## Serine protease SplB (splB) in Staphylococcus aureus

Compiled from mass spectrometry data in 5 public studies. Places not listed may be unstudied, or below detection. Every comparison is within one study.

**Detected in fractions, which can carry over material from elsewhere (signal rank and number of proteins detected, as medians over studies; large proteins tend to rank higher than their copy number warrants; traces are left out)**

  cultured cells, culture medium — rank 28 of 550 (4 studies, 7 to 62)

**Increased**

  6 h vs 3 h of growth, in cells of Staphylococcus aureus USA300 LAC grown in TSB: 2.4x (n=4)
  16 h vs 3 h of growth, in cells of Staphylococcus aureus USA300 LAC grown in TSB: 2.3x (n=4)
  6 h vs 3 h of growth, in secreted proteins from Staphylococcus aureus USA300 LAC cultures grown in TSB: 9.8x (n=4)
  16 h vs 3 h of growth, in secreted proteins from Staphylococcus aureus USA300 LAC cultures grown in TSB: 5.5x (n=4)

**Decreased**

  xdrA mutant vs wild type, mid-exponential phase (5 h), in secreted proteins (TCA-precipitated culture supernatant) of Staphylococcus aureus USA300 LAC grown in TSB for 5 h: 5x (n=3)
  SS1045B (0.5 uM, 18 h) vs DMSO vehicle, in culture supernatant (secretome) of methicillin-resistant Staphylococcus aureus MRSA-1369 grown in chemically defined medium: 2.4x (n=3)
  growth in milk vs growth on BHI, in Staphylococcus aureus JE2 (MRSA) cultures grown on agar: quantified only in BHI (n=5)